Polar colonic mucosa metabolites in colonized germ-free mice immediately after acute restraint stress versus naive mice

Germ-free C57BL/6 mice colonized at weaning with a conventional microbiota were restrained for 15 minutes in a 50 mL tube as adults and culled immediately. Their colonic mucosal scrapings were compared with those of unstressed colonized mice using HILIC with negative-ion mass spectrometry.

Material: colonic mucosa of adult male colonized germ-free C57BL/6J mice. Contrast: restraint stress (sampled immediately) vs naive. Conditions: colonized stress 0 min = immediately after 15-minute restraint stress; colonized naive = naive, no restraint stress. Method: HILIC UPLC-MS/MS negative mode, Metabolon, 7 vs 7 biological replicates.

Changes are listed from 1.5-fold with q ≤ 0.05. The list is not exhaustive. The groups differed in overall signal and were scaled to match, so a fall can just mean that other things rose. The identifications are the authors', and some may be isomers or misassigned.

Of 89 compounds compared, 1 was higher and none lower in “colonized stress 0 min” than in “colonized naive”.

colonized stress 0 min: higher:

| molecule | fold change | replicates agreeing |
| --- | --- | --- |
| 3-Hydroxyisobutyric acid | 2.2-fold | 7/7 |

3-Hydroxyisobutyrate, an intermediate of valine breakdown, rose after stress.